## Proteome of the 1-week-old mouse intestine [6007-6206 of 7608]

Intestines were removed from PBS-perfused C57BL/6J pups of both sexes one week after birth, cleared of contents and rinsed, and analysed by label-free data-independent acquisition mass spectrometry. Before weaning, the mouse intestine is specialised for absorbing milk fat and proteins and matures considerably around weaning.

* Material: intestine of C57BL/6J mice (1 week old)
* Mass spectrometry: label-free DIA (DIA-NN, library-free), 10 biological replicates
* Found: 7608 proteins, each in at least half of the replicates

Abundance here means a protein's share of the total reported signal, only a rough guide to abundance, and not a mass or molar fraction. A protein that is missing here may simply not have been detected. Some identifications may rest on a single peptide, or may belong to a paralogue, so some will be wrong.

Aifm2 (Ferroptosis suppressor protein 1) [Q8BUE4]: 5.5 ppm; Cblb (E3 ubiquitin-protein ligase CBL-B) [Q3TTA7]: 5.5 ppm; Syvn1 (E3 ubiquitin-protein ligase synoviolin) [Q9DBY1]: 5.5 ppm; Suz12 (Polycomb protein Suz12) [Q80U70]: 5.5 ppm; Atp2c1 (Calcium-transporting ATPase type 2C member 1) [Q80XR2]: 5.5 ppm; Homer2 (Homer protein homolog 2) [Q9QWW1]: 5.5 ppm; Acacb (Acetyl-CoA carboxylase 2) [E9Q4Z2]: 5.5 ppm; Sftpd (Pulmonary surfactant-associated protein D) [P50404]: 5.5 ppm; Phf6 (PHD finger protein 6) [Q9D4J7]: 5.5 ppm; Capn7 (Calpain-7) [Q9R1S8]: 5.5 ppm; Mmaa (Methylmalonic aciduria type A homolog, mitochondrial) [Q8C7H1]: 5.5 ppm; Rab23 (Ras-related protein Rab-23) [P35288]: 5.5 ppm; Alkbh5 (RNA demethylase ALKBH5) [Q3TSG4]: 5.5 ppm; Trip13 (Pachytene checkpoint protein 2 homolog) [Q3UA06]: 5.5 ppm; St3gal6 (Type 2 lactosamine alpha-2,3-sialyltransferase) [Q8VIB3]: 5.5 ppm; Cds1 (Phosphatidate cytidylyltransferase 1) [P98191]: 5.5 ppm; Prpf40b (Pre-mRNA-processing factor 40 homolog B) [Q80W14]: 5.5 ppm; Fbxo4 (F-box only protein 4) [Q8CHQ0]: 5.5 ppm.
Trabd (TraB domain-containing protein) [Q99JY4]: 5.5 ppm; Plekhg3 (Pleckstrin homology domain-containing family G member 3) [Q4VAC9]: 5.5 ppm; Treh (Trehalase) [Q9JLT2]: 5.5 ppm; Phldb3 (Pleckstrin homology-like domain, family B, member 3) [E9QAF4]: 5.5 ppm; Nubp2 (Cytosolic Fe-S cluster assembly factor NUBP2) [Q9R061]: 5.5 ppm; Nt5dc1 (5'-nucleotidase domain-containing protein 1) [Q8C5P5]: 5.5 ppm; Q9CYI0 (Protein Njmu-R1): 5.5 ppm; Stx1a (Syntaxin-1A) [O35526]: 5.5 ppm; Trim14 (Tripartite motif-containing protein 14) [Q8BVW3]: 5.5 ppm; Gdap2 (Ganglioside-induced differentiation-associated protein 2) [Q9DBL2]: 5.5 ppm; Atxn3 (Ataxin-3) [Q9CVD2]: 5.5 ppm; Agfg2 (Arf-GAP domain and FG repeat-containing protein 2) [Q80WC7]: 5.5 ppm; Kdm6a (Lysine-specific demethylase 6A) [O70546]: 5.5 ppm; Epsti1 (Epithelial-stromal interaction protein 1) [Q8VDI1]: 5.5 ppm; Arb2a (Cotranscriptional regulator ARB2A) [Q3TNH5]: 5.5 ppm; Tor1b (Torsin-1B) [Q9ER41]: 5.5 ppm; Cyb5r4 (Cytochrome b5 reductase 4) [Q3TDX8]: 5.4 ppm; Rilp (Rab-interacting lysosomal protein) [Q5ND29]: 5.4 ppm.
Cdc42bpa (Serine/threonine-protein kinase MRCK alpha) [Q3UU96]: 5.4 ppm; Nfkb2 (Nuclear factor NF-kappa-B p100 subunit) [Q9WTK5]: 5.4 ppm; Arid4a (AT-rich interactive domain-containing protein 4A) [F8VPQ2]: 5.4 ppm; Rif1 (Telomere-associated protein RIF1) [Q6PR54]: 5.4 ppm; Jcad (Junctional cadherin 5-associated protein) [Q5DTX6]: 5.4 ppm; Trim32 (E3 ubiquitin-protein ligase TRIM32) [Q8CH72]: 5.4 ppm; Xpc (DNA repair protein complementing XP-C cells homolog) [P51612]: 5.4 ppm; Pak5 (Serine/threonine-protein kinase PAK 5) [Q8C015]: 5.4 ppm; Gpbp1 (Vasculin) [Q6NXH3]: 5.4 ppm; Upf3b (UPF3 regulator of nonsense transcripts homolog B (yeast)) [Q3ULL6]: 5.4 ppm; Dars2 (Aspartate--tRNA ligase, mitochondrial) [Q8BIP0]: 5.4 ppm; Fyn (Tyrosine-protein kinase Fyn) [P39688]: 5.4 ppm; Parp12 (Protein mono-ADP-ribosyltransferase PARP12) [Q8BZ20]: 5.4 ppm; Tmem120a (Transmembrane protein 120A) [Q8C1E7]: 5.4 ppm; Coil (Coilin) [Q5SU73]: 5.4 ppm; Cdh3 (Cadherin-3) [P10287]: 5.4 ppm; Stx2 (Syntaxin-2) [Q00262]: 5.4 ppm; Myzap (Myocardial zonula adherens protein) [Q3UIJ9]: 5.4 ppm.
Xiap (E3 ubiquitin-protein ligase XIAP) [Q60989]: 5.4 ppm; Fxyd3 (FXYD domain-containing ion transport regulator 3) [Q61835]: 5.4 ppm; Prss1 (Protease, serine 1 (trypsin 1)) [Q9Z1R9]: 5.4 ppm; C2cd2 (C2 domain-containing protein 2) [E9Q3C1]: 5.4 ppm; Dclk1 (Serine/threonine-protein kinase DCLK1) [Q9JLM8]: 5.4 ppm; Psme4 (Proteasome activator complex subunit 4) [Q5SSW2]: 5.4 ppm; Mtor (Serine/threonine-protein kinase mTOR) [Q9JLN9]: 5.4 ppm; Mgat2 (Alpha-1,6-mannosyl-glycoprotein 2-beta-N-acetylglucosaminyltransferase) [Q921V5]: 5.4 ppm; Apoc4 (Apolipoprotein C-IV) [Q61268]: 5.3 ppm; Nxn (Nucleoredoxin) [P97346]: 5.3 ppm; Galnt12 (Polypeptide N-acetylgalactosaminyltransferase 12) [Q8BGT9]: 5.3 ppm; Sipa1l2 (Signal-induced proliferation-associated 1-like protein 2) [Q80TE4]: 5.3 ppm; Txnip (Thioredoxin-interacting protein) [Q8BG60]: 5.3 ppm; Dgkz (Diacylglycerol kinase zeta) [Q80UP3]: 5.3 ppm; Taf5 (Transcription initiation factor TFIID subunit 5) [Q8C092]: 5.3 ppm; Ctso (Cathepsin O) [Q8BM88]: 5.3 ppm; Cadm4 (Cell adhesion molecule 4) [Q8R464]: 5.3 ppm; Lyrm9 (LYR motif-containing protein 9) [Q3UN90]: 5.3 ppm.
Grb10 (Growth factor receptor-bound protein 10) [Q60760]: 5.3 ppm; Brms1 (Breast cancer metastasis-suppressor 1 homolog) [Q99N20]: 5.3 ppm; Phox2b (Paired mesoderm homeobox protein 2B) [O35690]: 5.3 ppm; Senp3 (Sentrin-specific protease 3) [Q9EP97]: 5.3 ppm; Q91WE4 (UPF0729 protein C18orf32 homolog): 5.3 ppm; Fbxo6 (F-box only protein 6) [Q9QZN4]: 5.3 ppm; Anln (Anillin) [Q8K298]: 5.3 ppm; Slc9a8 (Sodium/hydrogen exchanger 8) [Q8R4D1]: 5.3 ppm; Ly75 (Lymphocyte antigen 75) [Q60767]: 5.3 ppm; Thbs3 (Thrombospondin-3) [Q05895]: 5.3 ppm; Ccdc120 (Coiled-coil domain-containing protein 120) [A2AEV7]: 5.3 ppm; Nedd1 (Protein NEDD1) [P33215]: 5.3 ppm; Galnt4 (Polypeptide N-acetylgalactosaminyltransferase 4) [O08832]: 5.3 ppm; Trim47 (E3 ubiquitin-protein ligase TRIM47) [Q8C0E3]: 5.3 ppm; Dhx38 (RNA helicase) [Q80X98]: 5.3 ppm; Lyplal1 (Lysophospholipase-like protein 1) [Q3UFF7]: 5.3 ppm; Fzd1 (Frizzled-1) [O70421]: 5.3 ppm; Ccdc88c (Protein Daple) [Q6VGS5]: 5.3 ppm.
Mrpl16 (Large ribosomal subunit protein uL16m) [Q99N93]: 5.3 ppm; Arhgef26 (Rho guanine nucleotide exchange factor (GEF) 26) [D3YYY8]: 5.3 ppm; Nr2c2 (Nuclear receptor subfamily 2 group C member 2) [P49117]: 5.3 ppm; Jam2 (Junctional adhesion molecule B) [Q9JI59]: 5.3 ppm; Itgal (Integrin alpha-L) [P24063]: 5.3 ppm; Rgs3 (Regulator of G-protein signaling 3) [Q9DC04]: 5.3 ppm; Epb41l4b (Band 4.1-like protein 4B) [Q9JMC8]: 5.3 ppm; Unk (RING finger protein unkempt homolog) [Q8BL48]: 5.3 ppm; Serpinb12 (Serpin B12) [Q9D7P9]: 5.2 ppm; Armc8 (Armadillo repeat-containing protein 8) [Q9DBR3]: 5.2 ppm; Cd163 (Scavenger receptor cysteine-rich type 1 protein M130) [Q2VLH6]: 5.2 ppm; Tle5 (TLE family member 5) [P63002]: 5.2 ppm; Acaca (Acetyl-CoA carboxylase 1) [Q5SWU9]: 5.2 ppm; Yeats2 (YEATS domain-containing protein 2) [Q3TUF7]: 5.2 ppm; Zdhhc3 (Palmitoyltransferase ZDHHC3) [Q8R173]: 5.2 ppm; Map4k5 (Mitogen-activated protein kinase kinase kinase kinase 5) [Q8BPM2]: 5.2 ppm; D630039A03Rik (RIKEN cDNA D630039A03 gene) [Q8K0M7]: 5.2 ppm; Rtf2 (Replication termination factor 2) [Q99K95]: 5.2 ppm.
Ciz1 (CDKN1A-interacting zinc finger protein 1) [Q8VEH2]: 5.2 ppm; Nhsl1 (NHS-like protein 1) [Q8CAF4]: 5.2 ppm; Jakmip1 (Janus kinase and microtubule-interacting protein 1) [Q8BVL9]: 5.2 ppm; Esrra (Steroid hormone receptor ERR1) [O08580]: 5.2 ppm; Ahr (Aryl hydrocarbon receptor) [P30561]: 5.2 ppm; Rxra (Retinoic acid receptor RXR-alpha) [P28700]: 5.2 ppm; Dhx57 (Putative ATP-dependent RNA helicase DHX57) [Q6P5D3]: 5.2 ppm; B3gnt3 (N-acetyllactosaminide beta-1,3-N-acetylglucosaminyltransferase 3) [Q5JCS9]: 5.2 ppm; Rchy1 (RING finger and CHY zinc finger domain-containing protein 1) [Q9CR50]: 5.2 ppm; Rab43 (Ras-related protein Rab-43) [Q8CG50]: 5.2 ppm; Inpp5j (Phosphatidylinositol 4,5-bisphosphate 5-phosphatase A) [P59644]: 5.2 ppm; Pogz (Pogo transposable element with ZNF domain) [Q8BZH4]: 5.2 ppm; Thoc6 (THO complex subunit 6 homolog) [Q5U4D9]: 5.2 ppm; Oard1 (ADP-ribose glycohydrolase OARD1) [Q8R5F3]: 5.2 ppm; Aida (Axin interactor, dorsalization-associated protein) [Q8C4Q6]: 5.2 ppm; Trim34a (E3 ubiquitin-protein ligase TRIM34A) [Q99PP6]: 5.2 ppm; N4bp2 (NEDD4-binding protein 2) [F8VQG7]: 5.2 ppm; Parp10 (Protein mono-ADP-ribosyltransferase PARP10) [Q8CIE4]: 5.2 ppm.
Atg2b (Autophagy-related protein 2 homolog B) [Q80XK6]: 5.2 ppm; Qsox2 (Sulfhydryl oxidase 2) [Q3TMX7]: 5.2 ppm; R3hdm1 (R3H domain-containing 1) [E9Q9Q2]: 5.2 ppm; Mblac1 (Metallo-beta-lactamase domain-containing protein 1) [Q8BWY4]: 5.2 ppm; Sdsl (Serine dehydratase-like) [Q8R238]: 5.2 ppm; Fmo4 (Dimethylaniline monooxygenase [N-oxide-forming] 4) [Q8VHG0]: 5.2 ppm; Rbm12b2 (RNA-binding protein 12B-B) [Q66JV4]: 5.2 ppm; Nfrkb (Nuclear factor related to kappa-B-binding protein) [Q6PIJ4]: 5.2 ppm; Ppp1r9a (Protein phosphatase 1, regulatory subunit 9A) [H3BJD6]: 5.2 ppm; Kdelr1 (ER lumen protein-retaining receptor 1) [Q99JH8]: 5.1 ppm; Atg9a (Autophagy-related protein 9A) [Q68FE2]: 5.1 ppm; Gys1 (Glycogen [starch] synthase, muscle) [Q9Z1E4]: 5.1 ppm; Efemp1 (EGF-containing fibulin-like extracellular matrix protein 1) [Q8BPB5]: 5.1 ppm; Mex3c (RNA-binding E3 ubiquitin-protein ligase MEX3C) [Q05A36]: 5.1 ppm; Skic3 (Superkiller complex protein 3) [F8VPK0]: 5.1 ppm; Irag2 (Inositol 1,4,5-triphosphate receptor associated 2) [Q60664]: 5.1 ppm; Dicer1 (Endoribonuclease Dicer) [Q8R418]: 5.1 ppm; Gm32717 (Predicted gene, 32717) [A0A1W2P7S8]: 5.1 ppm.
Grtp1 (Growth hormone-regulated TBC protein 1) [Q9D3N8]: 5.1 ppm; Gpr107 (Protein GPR107) [Q8BUV8]: 5.1 ppm; Slc5a2 (Sodium/glucose cotransporter 2) [Q923I7]: 5.1 ppm; Pcyox1l (Prenylcysteine oxidase 1-like) [Q8C7K6]: 5.1 ppm; Dennd2b (DENN domain-containing protein 2B) [Q924W7]: 5.1 ppm; Stambp (STAM-binding protein) [Q9CQ26]: 5.1 ppm; Ate1 (Arginyl-tRNA--protein transferase 1) [Q9Z2A5]: 5.1 ppm; Zmym2 (Zinc finger MYM-type protein 2) [Q9CU65]: 5.1 ppm; Fam76a (Protein FAM76A) [Q922G2]: 5.1 ppm; Herc4 (Probable E3 ubiquitin-protein ligase HERC4) [Q6PAV2]: 5.1 ppm; Eif2d (Eukaryotic translation initiation factor 2D) [Q61211]: 5.1 ppm; Agmo (Alkylglycerol monooxygenase) [Q8BS35]: 5.1 ppm; Yju2 (Splicing factor YJU2) [Q9D6J3]: 5.1 ppm; Id1 (DNA-binding protein inhibitor ID-1) [P20067]: 5.1 ppm; Rusf1 (RUS family member 1) [Q91W34]: 5.1 ppm; Mtfp1 (Mitochondrial fission process protein 1) [Q9CRB8]: 5.1 ppm; Ptpmt1 (Phosphatidylglycerophosphatase and protein-tyrosine phosphatase 1) [Q66GT5]: 5.1 ppm; Hsdl1 (Inactive hydroxysteroid dehydrogenase-like protein 1) [Q8BTX9]: 5.1 ppm.
Upk3b (Uroplakin-3b) [Q80YF6]: 5.1 ppm; Cog8 (Conserved oligomeric Golgi complex subunit 8) [Q9JJA2]: 5 ppm; Senp7 (Sentrin-specific protease 7) [Q8BUH8]: 5 ppm; Zfyve26 (Zinc finger FYVE domain-containing protein 26) [Q5DU37]: 5 ppm; Wdr55 (WD repeat-containing protein 55) [Q9CX97]: 5 ppm; Ccdc8 (Coiled-coil domain-containing protein 8 homolog) [D3YZV8]: 5 ppm; Erlec1 (Endoplasmic reticulum lectin 1) [Q8VEH8]: 5 ppm; Rassf5 (Ras association domain-containing protein 5) [Q5EBH1]: 5 ppm; Gdpgp1 (GDP-D-glucose phosphorylase 1) [Q3TLS3]: 5 ppm; Fchsd1 (F-BAR and double SH3 domains protein 1) [Q6PFY1]: 5 ppm; Lman2l (VIP36-like protein) [P59481]: 5 ppm; Smim11 (Small integral membrane protein 11) [Q99J19]: 5 ppm; Xpot (Exportin-T) [Q9CRT8]: 5 ppm; Gpaa1 (GPI-anchor transamidase component GPAA1) [Q9WTK3]: 5 ppm; Mef2d (Myocyte-specific enhancer factor 2D) [Q63943]: 5 ppm; C1galt1c1 (C1GALT1-specific chaperone 1) [Q9JMG2]: 5 ppm; Pla2g10 (Group 10 secretory phospholipase A2) [Q9QXX3]: 5 ppm; Mib1 (E3 ubiquitin-protein ligase MIB1) [Q80SY4]: 5 ppm.
Pla2g7 (Platelet-activating factor acetylhydrolase) [Q60963]: 5 ppm; Lin54 (Protein lin-54 homolog) [Q571G4]: 5 ppm; Znfx1 (NFX1-type zinc finger-containing protein 1) [Q8R151]: 5 ppm; Ankrd50 (Ankyrin repeat domain 50) [A6H6J9]: 5 ppm; Ripor1 (Rho family-interacting cell polarization regulator 1) [Q68FE6]: 5 ppm; Ess2 (Splicing factor ESS-2 homolog) [O70279]: 5 ppm; Ephx1 (Epoxide hydrolase 1) [Q9D379]: 4.9 ppm; Aff1 (AF4/FMR2 family member 1) [O88573]: 4.9 ppm; Zhx3 (Zinc fingers and homeoboxes protein 3) [Q8C0Q2]: 4.9 ppm; Nfic (Nuclear factor 1 C-type) [P70255]: 4.9 ppm; Wrnip1 (ATPase WRNIP1) [Q91XU0]: 4.9 ppm; Oplah (5-oxoprolinase) [Q8K010]: 4.9 ppm; Spg7 (Mitochondrial inner membrane m-AAA protease component paraplegin) [Q3ULF4]: 4.9 ppm; Cfap20 (Cilia- and flagella-associated protein 20) [Q8BTU1]: 4.9 ppm; Dip2a (Disco-interacting protein 2 homolog A) [Q8BWT5]: 4.9 ppm; Dapk3 (Death-associated protein kinase 3) [O54784]: 4.9 ppm; Tfpt (TCF3 fusion partner homolog) [Q3U1J1]: 4.9 ppm; Ints11 (Integrator complex subunit 11) [Q9CWS4]: 4.9 ppm.
Rassf7 (Ras association domain-containing protein 7) [Q9DD19]: 4.9 ppm; Anapc1 (Anaphase-promoting complex subunit 1) [P53995]: 4.9 ppm.